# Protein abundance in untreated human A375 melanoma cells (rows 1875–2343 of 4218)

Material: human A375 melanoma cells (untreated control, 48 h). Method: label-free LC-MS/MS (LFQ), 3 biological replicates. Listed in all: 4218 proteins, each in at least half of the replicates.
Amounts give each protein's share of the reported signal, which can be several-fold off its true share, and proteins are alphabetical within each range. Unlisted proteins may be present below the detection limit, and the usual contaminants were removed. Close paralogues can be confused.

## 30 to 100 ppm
AAMP; AARSD1; AASDHPPT; AASS; ABI1; ABR; ACSL4; ADGRE5; ADPRS; AFG2B; AGL; ANKFY1; ANLN; AP2M1; AP3D1.
AP3M1; AQR; ARF5; ARFGAP1; ARHGAP17; ARMC1; ATE1; ATL2; ATP1B1; ATP5F1D; ATP5ME; ATXN10; BABAM1; BAG5; BAIAP2L1.
BICD2; BLVRA; BMS1; BOP1; BRD4; BROX; C11orf98; CAB39; CALB2; CAMK2D; CAPN1; CASP8; CBFB; CBL; CBR3.
CBS; CC2D1B; CCDC43; CCDC86; CD2AP; CDH13; CDH3; CERS2; CFL2; CHD1; CHTF18; CIAO1; CLIP2; CLPP; CMBL.
COA7; COPS7A; COPS8; CORO7; COX20; COX7A2; CPD; CPS1; CPSF2; CPSF3; CPSF7; CRLF3; CRNKL1; CSRP2; CSTF3.
CTAG1A; CWF19L1; DBT; DCBLD2; DCTD; DCTN4; DCTPP1; DCUN1D5; DDI2; DDX20; DDX41; DDX54; DHFR; DHODH; DHRS7.
DHX29; DNAAF5; DNAH8; DNAJC11; DNM1; DRAP1; DYNC1LI2; ECI1; ECI2; EEF1A2; EHD3; EIF2B3; EIF2B4; EIF2B5; EIF2D.
EIF4EBP1; EIF4G3; ELOA; ELOVL1; EPS8; ERLIN2; ESYT2; EXOC2; EXOC3; EXOSC2; EXOSC5; EXOSC7; FAF1; FAH; FAM136A.
FAM50A; FAM98A; FASTKD2; FCHO2; FERMT2; FKBP15; FKBP5; FKBP8; FMNL3; FMR1; FTO; FXR2; GATAD2B; GCDH; GCLC.
GDA; GIGYF2; GIPC1; GIT1; GLRX; GNL1; GNL2; GOLGA1; GOLGA2; GOLGA4; GOLPH3; GON7; GPAT3; GPATCH4; GPHN.
GSK3B; GTF3C1; GTF3C4; GTF3C5; GTPBP1; HBS1L; HCCS; HDDC2; HEBP2; HIBCH; HLA-B; HM13; HMGA2; HNRNPH2; ICAM1.
IDH3G; IDI1; IFI35; IFITM3; IL13RA2; IMP3; INF2; INTS1; IPO11; IPO8; IRF2BPL; IRF3; IRGQ; IRS2; ISOC1.
ISOC2; IST1; ISYNA1; ITGA3; ITGA6; ITGAV; IVD; IWS1; KDM3B; KIF23; KIF2C; KRI1; LAMP2; LARP4B; LBR.
LIN7C; LPCAT1; LRATD2; LRPAP1; LRRC40; LRRFIP2; LRSAM1; LSM12; LSM3; LSM6; LTV1; LUC7L; LUZP1; LZTFL1; MAD1L1.
MAN2B1; MAP2K2; MAP4K4; MAPK14; MDC1; MEAK7; MEPCE; METTL3; MFF; MIA3; MICOS13; MINPP1; MOB1A; MOCOS; MOCS2.
MORC2; MOV10; MPG; MPRIP; MRPL1; MRPL11; MRPL13; MRPL37; MRPL39; MRPL49; MRPL50; MRPL9; MRPS23; MRPS28; MRPS35.
MRPS7; MRRF; MSH3; MTOR; MTX2; MYCBP; MYDGF; NAGK; NAPG; NCOA5; NDE1; NDUFA2; NDUFA9; NDUFAF4; NDUFS6.
NDUFV2; NELFA; NELFB; NELFCD; NELFE; NFKB1; NFS1; NHLRC2; NID1; NIP7; NKRF; NNT; NOC2L; NOL10; NOL11.
NOP10; NOP14; NRBP1; NT5C3A; NT5E; NTPCR; NUBP1; NUCB2; NUDCD2; NUP160; NUP43; NUP54; OSBPL8; OVCA2; PACSIN2.
PACSIN3; PAF1; PALM2AKAP2; PALS2; PARN; PAWR; PDCD10; PDCD2L; PDXDC1; PEX19; PFKL; PHF5A; PIP4K2C; PITPNA; PLP2.
PLPBP; PLRG1; PLS1; PLXNB2; PML; POGLUT3; POGZ; POLA2; POLDIP2; POLE3; POLR1A; POLR1D; POLR2A; POLR3A; PON2.
PPIL1; PPIL4; PPP1R10; PPP1R18; PPP2R5D; PPP6R1; PQBP1; PREB; PRIM1; PRKAA1; PRPSAP1; PSME3IP1; PSME4; PTGES2; PTK2.
PTPN12; PWP2; QSOX2; QTRT1; QTRT2; RAB21; RAB34; RAB3GAP1; RAB8A; RABEP1; RACGAP1; RAD21; RAD23A; RAP2C; RBM17.
RFC1; RFC3; RHEB; RHOC; RHOG; RIF1; RMDN1; RNASEH2A; RNASEH2C; RNF40; RNMT; RPAP3; RPF2; RPP30; RPS6KA1.
RRP7A; RTF2; RUFY1; SACM1L; SAMHD1; SAMM50; SCARB2; SCO1; SCPEP1; SCYL1; SEPTIN8; SF3B4; SH3GLB1; SH3GLB2; SIN3A.
SLC35A4; SMAP2; SMARCE1; SNTB2; SNX12; SNX27; SPAG7; SRCAP; SRP19; SRRM1; STK4; STX12; STX5; SUCLA2; SUGP2.
SUMO1; SYNE2; SYNM; TAB1; TACC3; TATDN1; TBCD; TBL1XR1; TBL2; TBRG4; TERF2IP; THOC2; THUMPD3; THYN1; TIMM50.
TIMM8B; TJP2; TM9SF3; TMA16; TMX3; TMX4; TNS3; TOMM20; TOMM5; TPX2; TRIM32; TRIM33; TRIP13; TRIR; TRMT1.
TRMT6; TRNT1; TSC22D1; TTC4; TTYH3; TXLNG; UACA; UBAP2; UBE2H; UBE2O; UBE2Z; UBE3A; UBLCP1; UBR5; UBXN7.
UCK2; UQCRQ; USP9X; UTP18; UTP3; UTP4; VAT1L; VDAC3; VPS25; VPS26A; WDR26; WDR3; WDR77; XRCC1; YARS2.
ZC3H14; ZCCHC8; ZNF207; ZNF598; ZNF638; ZNG1A/ZNG1C/ZNG1B/…; ZNHIT2.

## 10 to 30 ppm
ARL1; CTH; GAMT; GGH; HECTD1; HTRA2; MDN1; RALB; SPCS2; TFCP2; TMEM33; UQCR10.